Title: Os05g0593100, V-type proton ATPase subunit C, Oryza sativa

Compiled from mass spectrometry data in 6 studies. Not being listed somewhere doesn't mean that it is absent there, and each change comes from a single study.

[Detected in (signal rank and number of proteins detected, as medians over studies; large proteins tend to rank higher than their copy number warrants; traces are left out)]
- shoot: rank 270 of 4300 (1 study)
- shoot (Oryza sativa with Rhizoctonia solani): rank 270 of 4300 (1 study)
- leaf: rank 740 of 7700 (4 studies, 310 to 2100)
- seedling: rank 890 of 4200 (1 study)
- seed: rank 1300 of 6000 (1 study)

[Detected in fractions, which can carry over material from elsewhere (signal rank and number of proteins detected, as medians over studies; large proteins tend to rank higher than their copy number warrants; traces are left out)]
- shoot, extracellular vesicles (Oryza sativa with Rhizoctonia solani): rank 150 of 3300 (1 study)
- shoot, extracellular vesicles: rank 180 of 3900 (1 study)

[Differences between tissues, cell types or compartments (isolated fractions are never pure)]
- seed vs leaf, in Oryza sativa: 4.3x lower (n=3)